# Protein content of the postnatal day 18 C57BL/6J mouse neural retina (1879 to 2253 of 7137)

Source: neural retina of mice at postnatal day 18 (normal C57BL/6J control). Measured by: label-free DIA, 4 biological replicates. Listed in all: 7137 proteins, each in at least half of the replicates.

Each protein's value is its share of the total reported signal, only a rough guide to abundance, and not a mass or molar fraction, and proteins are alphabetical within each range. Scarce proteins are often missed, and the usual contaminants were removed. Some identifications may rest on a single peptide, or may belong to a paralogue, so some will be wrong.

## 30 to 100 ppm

| gene | accession | name |
| --- | --- | --- |
| Acot13 | Q9CQR4 | Acyl-coenzyme A thioesterase 13 |
| Actr10 | Q9QZB7 | Actin-related protein 10 |
| Agk | Q9ESW4 | Acylglycerol kinase, mitochondrial |
| Ak4 | Q9WUR9 | Adenylate kinase 4, mitochondrial |
| Arfgap2 | Q99K28 | ADP-ribosylation factor GTPase-activating protein 2 |
| Armc10 | Q9D0L7 | Armadillo repeat-containing protein 10 |
| Arpc5 | Q9CPW4 | Actin-related protein 2/3 complex subunit 5 |
| Ate1 | Q9Z2A5 | Arginyl-tRNA--protein transferase 1 |
| Atg7 | Q9D906 | Ubiquitin-like modifier-activating enzyme ATG7 |
| Bles03 | Q8VD62 | UPF0696 protein C11orf68 homolog |
| Camk1d | Q8BW96 | Calcium/calmodulin-dependent protein kinase type 1D |
| Cars1 | Q9ER72 | Cysteine--tRNA ligase, cytoplasmic |
| Caskin1 | Q6P9K8 | Caskin-1 |
| Cdk11b | P24788 | Cyclin-dependent kinase 11B |
| Chmp4b | Q9D8B3 | Charged multivesicular body protein 4b |
| Cnot1 | Q6ZQ08 | CCR4-NOT transcription complex subunit 1 |
| Cntnap1 | O54991 | Contactin-associated protein 1 |
| Cops7a | Q9CZ04 | COP9 signalosome complex subunit 7a |
| Cpe | Q00493 | Carboxypeptidase E |
| Crip2 | Q9DCT8 | Cysteine-rich protein 2 |
| Crnkl1 | P63154 | Crooked neck-like protein 1 |
| Cyp2d10 | P24456 | Cytochrome P450 2D10 |
| Dcaf7 | P61963 | DDB1- and CUL4-associated factor 7 |
| Diras1 | Q91Z61 | GTP-binding protein Di-Ras1 |
| Dnajb1 | Q9QYJ3 | DnaJ homolog subfamily B member 1 |
| Drg1 | P32233 | Developmentally-regulated GTP-binding protein 1 |
| Dynll1 | P63168 | Dynein light chain 1, cytoplasmic |
| Dynlt1 | P51807 | Dynein light chain Tctex-type 1 |
| Eif2b2 | Q99LD9 | Translation initiation factor eIF2B subunit beta |
| Eif3h | Q91WK2 | Eukaryotic translation initiation factor 3 subunit H |
| Elp1 | Q7TT37 | Elongator complex protein 1 |
| Endod1 | Q8C522 | Endonuclease domain-containing 1 protein |
| Eps8l2 | Q99K30 | Epidermal growth factor receptor kinase substrate 8-like protein 2 |
| Faf1 | P54731 | FAS-associated factor 1 |
| Gabrb1 | P50571 | Gamma-aminobutyric acid receptor subunit beta-1 |
| Gale | Q8R059 | UDP-glucose 4-epimerase |
| Gpd2 | Q64521 | Glycerol-3-phosphate dehydrogenase, mitochondrial |
| Gss | P51855 | Glutathione synthetase |
| Gtf2b | P62915 | Transcription initiation factor IIB |
| H3c1 | P68433 | Histone H3.1 |
| Hmgcl | P38060 | Hydroxymethylglutaryl-CoA lyase, mitochondrial |
| Hmgn1 | P18608 | Non-histone chromosomal protein HMG-14 |
| Ist1 | Q9CX00 | IST1 homolog |
| Kif21a | Q9QXL2 | Kinesin-like protein KIF21A |
| Lap3 | Q9CPY7 | Cytosol aminopeptidase |
| Lman2l | P59481 | VIP36-like protein |
| Lyplal1 | Q3UFF7 | Lysophospholipase-like protein 1 |
| Mapkbp1 | Q6NS57 | Mitogen-activated protein kinase-binding protein 1 |
| Mdm1 | Q9D067 | Nuclear protein MDM1 |
| Mesd | Q9ERE7 | LRP chaperone MESD |
| Mpdz | Q8VBX6 | Multiple PDZ domain protein |
| mt-Nd2 | P03893 | NADH-ubiquinone oxidoreductase chain 2 |
| mt-Nd3 | P03899 | NADH-ubiquinone oxidoreductase chain 3 |
| Mtx2 | O88441 | Metaxin-2 |
| Mylk | Q6PDN3 | Myosin light chain kinase, smooth muscle |
| Myo5b | P21271 | Unconventional myosin-Vb |
| Ncstn | P57716 | Nicastrin |
| Nlgn2 | Q69ZK9 | Neuroligin-2 |
| Nrf1 | Q9WU00 | Nuclear respiratory factor 1 |
| Nudt16l1 | Q8VHN8 | Tudor-interacting repair regulator protein |
| Nup35 | Q8R4R6 | Nucleoporin NUP35 |
| Nup58 | Q8R332 | Nucleoporin p58/p45 |
| Nyap1 | Q6PFX7 | Neuronal tyrosine-phosphorylated phosphoinositide-3-kinase adapter 1 |
| Oplah | Q8K010 | 5-oxoprolinase |
| Osbp2 | Q5QNQ6 | Oxysterol-binding protein 2 |
| Pcif1 | P59114 | mRNA (2'-O-methyladenosine-N(6)-)-methyltransferase |
| Phyhip | Q8K0S0 | Phytanoyl-CoA hydroxylase-interacting protein |
| Pkp4 | Q68FH0 | Plakophilin-4 |
| Plxna1 | P70206 | Plexin-A1 |
| Plxna2 | P70207 | Plexin-A2 |
| Pnkp | Q9JLV6 | Bifunctional polynucleotide phosphatase/kinase |
| Pnn | O35691 | Pinin |
| Polb | Q8K409 | DNA polymerase beta |
| Polr2h | Q923G2 | DNA-directed RNA polymerases I, II, and III subunit RPABC3 |
| Ppie | Q9QZH3 | Peptidyl-prolyl cis-trans isomerase E |
| Ppp1r9b | Q6R891 | Neurabin-2 |
| Prepl | Q8C167 | Prolyl endopeptidase-like |
| Prpf40a | Q9R1C7 | Pre-mRNA-processing factor 40 homolog A |
| Rab28 | Q99KL7 | Ras-related protein Rab-28 |
| Rabep1 | O35551 | Rab GTPase-binding effector protein 1 |
| Rbm42 | Q91V81 | RNA-binding protein 42 |
| Rhot2 | Q8JZN7 | Mitochondrial Rho GTPase 2 |
| Rpl36a | P83882 | Large ribosomal subunit protein eL42 |
| Samd11 | Q1RNF8 | Sterile alpha motif domain-containing protein 11 |
| Sbds | P70122 | Ribosome maturation protein SBDS |
| Scamp4 | Q9JKV5 | Secretory carrier-associated membrane protein 4 |
| Sccpdh | Q8R127 | Saccharopine dehydrogenase-like oxidoreductase |
| Sirt2 | Q8VDQ8 | NAD-dependent protein deacetylase sirtuin-2 |
| Slc4a3 | P16283 | Anion exchange protein 3 |
| Smpd2 | O70572 | Sphingomyelin phosphodiesterase 2 |
| Sms | P97355 | Spermine synthase |
| Stk39 | Q9Z1W9 | STE20/SPS1-related proline-alanine-rich protein kinase |
| Tbcc | Q8VCN9 | Tubulin-specific chaperone C |
| Tm9sf3 | Q9ET30 | Transmembrane 9 superfamily member 3 |
| Tmem50b | Q9D1X9 | Transmembrane protein 50B |
| Usp10 | P52479 | Ubiquitin carboxyl-terminal hydrolase 10 |
| Usp47 | Q8BY87 | Ubiquitin carboxyl-terminal hydrolase 47 |

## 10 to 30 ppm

| gene | accession | protein |
| --- | --- | --- |
| Abcd3 | P55096 | ATP-binding cassette sub-family D member 3 |
| Abhd6 | Q8R2Y0 | Monoacylglycerol lipase ABHD6 |
| Acaa2 | Q8BWT1 | 3-ketoacyl-CoA thiolase, mitochondrial |
| Acaca | Q5SWU9 | Acetyl-CoA carboxylase 1 |
| Acbd3 | Q8BMP6 | Golgi resident protein GCP60 |
| Acot1 | O55137 | Acyl-coenzyme A thioesterase 1 |
| Adprs | Q8CG72 | ADP-ribosylhydrolase ARH3 |
| Agap1 | Q8BXK8 | Arf-GAP with GTPase, ANK repeat and PH domain-containing protein 1 |
| Agap3 | Q8VHH5 | Arf-GAP with GTPase, ANK repeat and PH domain-containing protein 3 |
| Ahcyl2 | Q68FL4 | Putative adenosylhomocysteinase 3 |
| Aip | O08915 | AH receptor-interacting protein |
| Aldh3a2 | P47740 | Aldehyde dehydrogenase family 3 member A2 |
| Amer2 | Q8CCJ4 | APC membrane recruitment protein 2 |
| Anxa7 | Q07076 | Annexin A7 |
| Ap3s2 | Q8BSZ2 | AP-3 complex subunit sigma-2 |
| Arid1a | A2BH40 | AT-rich interactive domain-containing protein 1A |
| Arpc3 | Q9JM76 | Actin-related protein 2/3 complex subunit 3 |
| Arvcf | P98203 | Splicing regulator ARVCF |
| Ash2l | Q91X20 | Set1/Ash2 histone methyltransferase complex subunit ASH2 |
| Asic4 | Q7TNS7 | Acid-sensing ion channel 4 |
| Atl2 | Q6PA06 | Atlastin-2 |
| Atp6ap2 | Q9CYN9 | Renin receptor |
| Atrx | Q61687 | Transcriptional regulator ATRX |
| Bax | Q07813 | Apoptosis regulator BAX |
| Baz1b | Q9Z277 | Tyrosine-protein kinase BAZ1B |
| Bbs5 | Q9CZQ9 | BBSome complex member BBS5 |
| Bcar1 | Q61140 | Breast cancer anti-estrogen resistance protein 1 |
| Bdp1 | Q571C7 | Transcription factor TFIIIB component B'' homolog |
| Bola1 | Q9D8S9 | BolA-like protein 1 |
| Bphl | Q8R164 | Serine hydrolase BPHL |
| Bsn | O88737 | Protein bassoon |
| Cadm4 | Q8R464 | Cell adhesion molecule 4 |
| Cat | P24270 | Catalase |
| Cdc73 | Q8JZM7 | Parafibromin |
| Cds1 | P98191 | Phosphatidate cytidylyltransferase 1 |
| Cend1 | Q9JKC6 | Cell cycle exit and neuronal differentiation protein 1 |
| Cers1 | P27545 | Ceramide synthase 1 |
| Cfap36 | Q8C6E0 | Cilia- and flagella-associated protein 36 |
| Chmp1b1 | Q99LU0 | Charged multivesicular body protein 1B1 |
| Chmp5 | Q9D7S9 | Charged multivesicular body protein 5 |
| Clptm1 | Q8VBZ3 | Putative lipid scramblase CLPTM1 |
| Col2a1 | P28481 | Collagen alpha-1(II) chain |
| Copg2 | Q9QXK3 | Coatomer subunit gamma-2 |
| Coq6 | Q8R1S0 | Ubiquinone biosynthesis monooxygenase COQ6, mitochondrial |
| Coro1a | O89053 | Coronin-1A |
| Cpne3 | Q8BT60 | Copine-3 |
| Cpsf3 | Q9QXK7 | Cleavage and polyadenylation specificity factor subunit 3 |
| Cth | Q8VCN5 | Cystathionine gamma-lyase |
| Cul1 | Q9WTX6 | Cullin-1 |
| Cux2 | P70298 | Homeobox protein cut-like 2 |
| Cxadr | P97792 | Coxsackievirus and adenovirus receptor homolog |
| Cyb5r3 | Q9DCN2 | NADH-cytochrome b5 reductase 3 |
| Czib | Q8BHG2 | CXXC motif containing zinc binding protein |
| Dclk2 | Q6PGN3 | Serine/threonine-protein kinase DCLK2 |
| Dctn3 | Q9Z0Y1 | Dynactin subunit 3 |
| Ddi2 | A2ADY9 | Protein DDI1 homolog 2 |
| Dhx30 | Q99PU8 | ATP-dependent RNA helicase DHX30 |
| Dip2b | Q3UH60 | Disco-interacting protein 2 homolog B |
| Dmd | P11531 | Dystrophin |
| Dnajb2 | Q9QYI5 | DnaJ homolog subfamily B member 2 |
| Dolk | Q8R2Y3 | Dolichol kinase |
| Dus3l | Q91XI1 | tRNA-dihydrouridine(47) synthase [NAD(P)(+)]-like |
| Echdc1 | Q9D9V3 | Ethylmalonyl-CoA decarboxylase |
| Ecpas | Q6PDI5 | Proteasome adapter and scaffold protein ECM29 |
| Efhd2 | Q9D8Y0 | EF-hand domain-containing protein D2 |
| Ehd4 | Q9EQP2 | EH domain-containing protein 4 |
| Eif2b5 | Q8CHW4 | Translation initiation factor eIF2B subunit epsilon |
| Eif3g | Q9Z1D1 | Eukaryotic translation initiation factor 3 subunit G |
| Eif4e | P63073 | Eukaryotic translation initiation factor 4E |
| Eif4g1 | Q6NZJ6 | Eukaryotic translation initiation factor 4 gamma 1 |
| Eif5 | P59325 | Eukaryotic translation initiation factor 5 |
| Eif5b | Q05D44 | Eukaryotic translation initiation factor 5B |
| Elmod2 | Q8BGF6 | ELMO domain-containing protein 2 |
| Elp2 | Q91WG4 | Elongator complex protein 2 |
| Emc1 | Q8C7X2 | ER membrane protein complex subunit 1 |
| Emd | O08579 | Emerin |
| Eml1 | Q05BC3 | Echinoderm microtubule-associated protein-like 1 |
| Eml3 | Q8VC03 | Echinoderm microtubule-associated protein-like 3 |
| Eml5 | Q8BQM8 | Echinoderm microtubule-associated protein-like 5 |
| Engase | Q8BX80 | Cytosolic endo-beta-N-acetylglucosaminidase |
| Eny2 | Q9JIX0 | Transcription and mRNA export factor ENY2 |
| Exosc10 | P56960 | Exosome complex component 10 |
| Extl2 | Q9ES89 | Exostosin-like 2 |
| FAM120A | Q6A0A9 | Constitutive coactivator of PPAR-gamma-like protein 1 |
| Fam162a | Q9D6U8 | Protein FAM162A |
| Fam177a1 | Q8BR63 | Protein FAM177A1 |
| Fam98a | Q3TJZ6 | Protein FAM98A |
| Fbxo22 | Q78JE5 | F-box only protein 22 |
| Fdps | Q920E5 | Farnesyl pyrophosphate synthase |
| Fermt2 | Q8CIB5 | Fermitin family homolog 2 |
| Fhl1 | P97447 | Four and a half LIM domains protein 1 |
| Fmr1 | P35922 | Fragile X messenger ribonucleoprotein 1 |
| Gart | Q64737 | Trifunctional purine biosynthetic protein adenosine-3 |
| Gca | Q8VC88 | Grancalcin |
| Gcn1 | E9PVA8 | Stalled ribosome sensor GCN1 |
| Gcsh | Q91WK5 | Glycine cleavage system H protein, mitochondrial |
| Gdap1l1 | Q8VE33 | Ganglioside-induced differentiation-associated protein 1-like 1 |
| Ggt7 | Q99JP7 | Glutathione hydrolase 7 |
| Golga2 | Q921M4 | Golgin subfamily A member 2 |
| Golt1b | Q9CR60 | Vesicle transport protein GOT1B |
| Gstt1 | Q64471 | Glutathione S-transferase theta-1 |
| Gtf3c4 | Q8BMQ2 | General transcription factor 3C polypeptide 4 |
| Hacd2 | Q9D3B1 | Very-long-chain (3R)-3-hydroxyacyl-CoA dehydratase 2 |
| Hagh | Q99KB8 | Hydroxyacylglutathione hydrolase, mitochondrial |
| Hccs | P53702 | Holocytochrome c-type synthase |
| Hcn4 | O70507 | Potassium/sodium hyperpolarization-activated cyclic nucleotide-gated channel 4 |
| Hmgcs1 | Q8JZK9 | Hydroxymethylglutaryl-CoA synthase, cytoplasmic |
| Hmox2 | O70252 | Heme oxygenase 2 |
| Idi1 | P58044 | Isopentenyl-diphosphate Delta-isomerase 1 |
| Ier3ip1 | Q9CR20 | Immediate early response 3-interacting protein 1 |
| Isca2 | Q9DCB8 | Iron-sulfur cluster assembly 2 homolog, mitochondrial |
| Itgav | P43406 | Integrin alpha-V |
| Itgb6 | Q9Z0T9 | Integrin beta-6 |
| Itsn1 | Q9Z0R4 | Intersectin-1 |
| Kbtbd11 | Q8BNW9 | Kelch repeat and BTB domain-containing protein 11 |
| L1cam | P11627 | Neural cell adhesion molecule L1 |
| Lamb2 | Q61292 | Laminin subunit beta-2 |
| Lamc1 | P02468 | Laminin subunit gamma-1 |
| Lamtor2 | Q9JHS3 | Ragulator complex protein LAMTOR2 |
| Lancl1 | O89112 | Glutathione S-transferase LANCL1 |
| Lbr | Q3U9G9 | Delta(14)-sterol reductase LBR |
| Lgals1 | P16045 | Galectin-1 |
| Llgl2 | Q3TJ91 | LLGL scribble cell polarity complex component 2 |
| Lman1 | Q9D0F3 | Protein ERGIC-53 |
| Lpcat1 | Q3TFD2 | Lysophosphatidylcholine acyltransferase 1 |
| Lrba | Q9ESE1 | Lipopolysaccharide-responsive and beige-like anchor protein |
| Lrrc4b | P0C192 | Leucine-rich repeat-containing protein 4B |
| Lrrc57 | Q9D1G5 | Leucine-rich repeat-containing protein 57 |
| Lsm12 | Q9D0R8 | Protein LSM12 |
| Map7 | O88735 | Ensconsin |
| Mcm4 | P49717 | DNA replication licensing factor MCM4 |
| Mcu | Q3UMR5 | Calcium uniporter protein, mitochondrial |
| Mff | Q6PCP5 | Mitochondrial fission factor |
| Mgll | O35678 | Monoglyceride lipase |
| Mgst3 | Q9CPU4 | Glutathione S-transferase 3, mitochondrial |
| Mpc1 | P63030 | Mitochondrial pyruvate carrier 1 |
| Mrpl12 | Q9DB15 | Large ribosomal subunit protein bL12m |
| Mtnd4 | P03911 | NADH-ubiquinone oxidoreductase chain 4 |
| Naa35 | Q6PHQ8 | N-alpha-acetyltransferase 35, NatC auxiliary subunit |
| Nbea | Q9EPN1 | Neurobeachin |
| Ncbp3 | Q8BZR9 | Nuclear cap-binding protein subunit 3 |
| Ncln | Q8VCM8 | BOS complex subunit NCLN |
| Ndufs6 | P52503 | NADH dehydrogenase [ubiquinone] iron-sulfur protein 6, mitochondrial |
| Necab2 | Q91ZP9 | N-terminal EF-hand calcium-binding protein 2 |
| Nfu1 | Q9QZ23 | NFU1 iron-sulfur cluster scaffold homolog, mitochondrial |
| Nfyc | P70353 | Nuclear transcription factor Y subunit gamma |
| Ngly1 | Q9JI78 | Peptide-N(4)-(N-acetyl-beta-glucosaminyl)asparagine amidase |
| Nlgn3 | Q8BYM5 | Neuroligin-3 |
| Nosip | Q9D6T0 | Nitric oxide synthase-interacting protein |
| Nudcd1 | Q6PIP5 | NudC domain-containing protein 1 |
| Nup133 | Q8R0G9 | Nuclear pore complex protein Nup133 |
| Nup62 | Q63850 | Nuclear pore glycoprotein p62 |
| Nup98 | Q6PFD9 | Nuclear pore complex protein Nup98-Nup96 |
| Oard1 | Q8R5F3 | ADP-ribose glycohydrolase OARD1 |
| Oga | Q9EQQ9 | Protein O-GlcNAcase |
| Oxsr1 | Q6P9R2 | Serine/threonine-protein kinase OSR1 |
| Pacs1 | Q8K212 | Phosphofurin acidic cluster sorting protein 1 |
| Pbdc1 | Q9D0B6 | Protein PBDC1 |
| Pck2 | Q8BH04 | Phosphoenolpyruvate carboxykinase [GTP], mitochondrial |
| Pcyt1a | P49586 | Choline-phosphate cytidylyltransferase A |
| Pde12 | Q3TIU4 | 2',5'-phosphodiesterase 12 |
| Pdk1 | Q8BFP9 | [Pyruvate dehydrogenase (acetyl-transferring)] kinase isozyme 1, mitochondrial |
| Pdxdc1 | Q99K01 | Pyridoxal-dependent decarboxylase domain-containing protein 1 |
| Pfdn1 | Q9CWM4 | Prefoldin subunit 1 |
| Phc2 | Q9QWH1 | Polyhomeotic-like protein 2 |
| Phf8 | Q80TJ7 | Histone lysine demethylase PHF8 |
| Pi4ka | E9Q3L2 | Phosphatidylinositol 4-kinase alpha |
| Pigk | Q9CXY9 | GPI-anchor transamidase |
| Pithd1 | Q8BWR2 | PITH domain-containing protein 1 |
| Plcb1 | Q9Z1B3 | 1-phosphatidylinositol 4,5-bisphosphate phosphodiesterase beta-1 |
| Plec | Q9QXS1 | Plectin |
| Plpbp | Q9Z2Y8 | Pyridoxal phosphate homeostasis protein |
| Pmm2 | Q9Z2M7 | Phosphomannomutase 2 |
| Pmpca | Q9DC61 | Mitochondrial-processing peptidase subunit alpha |
| Pmpcb | Q9CXT8 | Mitochondrial-processing peptidase subunit beta |
| Pofut2 | Q8VHI3 | GDP-fucose protein O-fucosyltransferase 2 |
| Ppfia2 | Q8BSS9 | Liprin-alpha-2 |
| Ppil4 | Q9CXG3 | Peptidyl-prolyl cis-trans isomerase-like 4 |
| Ppp1r1a | Q9ERT9 | Protein phosphatase 1 regulatory subunit 1A |
| Ppp1r8 | Q8R3G1 | Nuclear inhibitor of protein phosphatase 1 |
| Ppt1 | O88531 | Palmitoyl-protein thioesterase 1 |
| Pqbp1 | Q91VJ5 | Polyglutamine-binding protein 1 |
| Prps1 | Q9D7G0 | Ribose-phosphate pyrophosphokinase 1 |
| Prrt1 | O35449 | Proline-rich transmembrane protein 1 |
| Prune1 | Q8BIW1 | Exopolyphosphatase PRUNE1 |
| Psmd4 | O35226 | 26S proteasome non-ATPase regulatory subunit 4 |
| Ptpn2 | Q06180 | Tyrosine-protein phosphatase non-receptor type 2 |
| Ptprd | Q64487 | Receptor-type tyrosine-protein phosphatase delta |
| Ptprz1 | B9EKR1 | Receptor-type tyrosine-protein phosphatase zeta |
| Pts | Q9R1Z7 | 6-pyruvoyl tetrahydrobiopterin synthase |
| Pycr2 | Q922Q4 | Pyrroline-5-carboxylate reductase 2 |
| Rab19 | P35294 | Ras-related protein Rab-19 |
| Rab21 | P35282 | Ras-related protein Rab-21 |
| Rab4a | P56371 | Ras-related protein Rab-4A |
| Rasgrf2 | P70392 | Ras-specific guanine nucleotide-releasing factor 2 |
| Relch | Q148V7 | RAB11-binding protein RELCH |
| Rgs7 | O54829 | Regulator of G-protein signaling 7 |
| Rims1 | Q99NE5 | Regulating synaptic membrane exocytosis protein 1 |
| Rnf2 | Q9CQJ4 | E3 ubiquitin-protein ligase RING2 |
| Rock2 | P70336 | Rho-associated protein kinase 2 |
| Rpa3 | Q9CQ71 | Replication protein A 14 kDa subunit |
| Rpl29 | P47915 | Large ribosomal subunit protein eL29 |
| Rprd1a | Q8VDS4 | Regulation of nuclear pre-mRNA domain-containing protein 1A |
| Rragc | Q99K70 | Ras-related GTP-binding protein C |
| Rrbp1 | Q99PL5 | Ribosome-binding protein 1 |
| Rsl1d1 | Q8BVY0 | Ribosomal L1 domain-containing protein 1 |
| Samhd1 | Q60710 | Deoxynucleoside triphosphate triphosphohydrolase SAMHD1 |
| Scamp3 | O35609 | Secretory carrier-associated membrane protein 3 |
| Scrib | Q80U72 | Protein scribble homolog |
| Selenom | Q8VHC3 | Selenoprotein M |
| Sh3gl1 | Q62419 | Endophilin-A2 |
| Sh3glb2 | Q8R3V5 | Endophilin-B2 |
| Sin3a | Q60520 | Paired amphipathic helix protein Sin3a |
| Slc12a2 | P55012 | Solute carrier family 12 member 2 |
| Smarcd3 | Q6P9Z1 | SWI/SNF-related matrix-associated actin-dependent regulator of chromatin subfamily D member 3 |
| Smug1 | Q6P5C5 | Single-strand selective monofunctional uracil DNA glycosylase |
| Snrpe | P62305 | Small nuclear ribonucleoprotein E |
| Sorbs2 | Q3UTJ2 | Sorbin and SH3 domain-containing protein 2 |
| Sorcs2 | Q9EPR5 | VPS10 domain-containing receptor SorCS2 |
| Sord | Q64442 | Sorbitol dehydrogenase |
| Srp9 | P49962 | Signal recognition particle 9 kDa protein |
| Srpk2 | O54781 | SRSF protein kinase 2 |
| Stat1 | P42225 | Signal transducer and activator of transcription 1 |
| Stom | P54116 | Stomatin |
| Strn4 | P58404 | Striatin-4 |
| Stt3a | P46978 | Dolichyl-diphosphooligosaccharide--protein glycosyltransferase subunit STT3A |
| Stub1 | Q9WUD1 | E3 ubiquitin-protein ligase CHIP |
| Sympk | Q80X82 | Symplekin |
| Syt2 | P46097 | Synaptotagmin-2 |
| Tbl2 | Q9R099 | Transducin beta-like protein 2 |
| Tcof1 | O08784 | Treacle protein |
| Tfap2a | P34056 | Transcription factor AP-2-alpha |
| Tfap2d | Q91ZK0 | Transcription factor AP-2-delta |
| Tial1 | P70318 | Nucleolysin TIAR |
| Timm50 | Q9D880 | Mitochondrial import inner membrane translocase subunit TIM50 |
| Timm9 | Q9WV98 | Mitochondrial import inner membrane translocase subunit Tim9 |
| Tjp1 | P39447 | Tight junction protein 1 |
| Tkfc | Q8VC30 | Triokinase/FMN cyclase |
| Tm9sf4 | Q8BH24 | Transmembrane 9 superfamily member 4 |
| Tmem201 | A2A8U2 | Transmembrane protein 201 |
| Tmem230 | Q8CIB6 | Transmembrane protein 230 |
| Tmem43 | Q9DBS1 | Transmembrane protein 43 |
| Tmod1 | P49813 | Tropomodulin-1 |
| Tnfaip3 | Q60769 | Tumor necrosis factor alpha-induced protein 3 |
| Tor1aip1 | Q921T2 | Torsin-1A-interacting protein 1 |
| Tpbg | Q9Z0L0 | Trophoblast glycoprotein |
| Tpm3 | P21107 | Tropomyosin alpha-3 chain |
| Tppp3 | Q9CRB6 | Tubulin polymerization-promoting protein family member 3 |
| Tprg1l | Q9DBS2 | Tumor protein p63-regulated gene 1-like protein |
| Tprkb | Q8QZZ7 | EKC/KEOPS complex subunit Tprkb |
| Trap1 | Q9CQN1 | Heat shock protein 75 kDa, mitochondrial |
| Trim9 | Q8C7M3 | E3 ubiquitin-protein ligase TRIM9 |
| Trip12 | G5E870 | E3 ubiquitin-protein ligase TRIP12 |
| Trmt5 | Q9D0C4 | tRNA (guanine(37)-N(1))-methyltransferase |
| Ttc7b | E9Q6P5 | Tetratricopeptide repeat protein 7B |
| Tub | P50586 | Tubby protein |
| Txndc17 | Q9CQM5 | Thioredoxin domain-containing protein 17 |
| Ube2a | Q9Z255 | Ubiquitin-conjugating enzyme E2 A |
| Ube2z | Q3UE37 | Ubiquitin-conjugating enzyme E2 Z |
| Ubfd1 | Q78JW9 | Ubiquitin domain-containing protein UBFD1 |
| Urod | P70697 | Uroporphyrinogen decarboxylase |
| Usp4 | P35123 | Ubiquitin carboxyl-terminal hydrolase 4 |
| Vcpip1 | Q8CDG3 | Deubiquitinating protein VCPIP1 |
| Vps33a | Q9D2N9 | Vacuolar protein sorting-associated protein 33A |
| Vps36 | Q91XD6 | Vacuolar protein-sorting-associated protein 36 |
| Vps37c | Q8R105 | Vacuolar protein sorting-associated protein 37C |
| Vps4b | P46467 | Vacuolar protein sorting-associated protein 4B |
| Vsx2 | Q61412 | Visual system homeobox 2 |
| Vta1 | Q9CR26 | Vacuolar protein sorting-associated protein VTA1 homolog |
| Wdr48 | Q8BH57 | WD repeat-containing protein 48 |
| Wfs1 | P56695 | Wolframin |
| Wipi1 | Q8R3E3 | WD repeat domain phosphoinositide-interacting protein 1 |
| Wrnip1 | Q91XU0 | ATPase WRNIP1 |
| Yipf5 | Q9EQQ2 | Protein YIPF5 |
| Ykt6 | Q9CQW1 | Synaptobrevin homolog YKT6 |
| Zfp91 | Q62511 | E3 ubiquitin-protein ligase ZFP91 |
| Znf385a | Q8VD12 | Zinc finger protein 385A |
| Znf638 | Q61464 | Zinc finger protein 638 |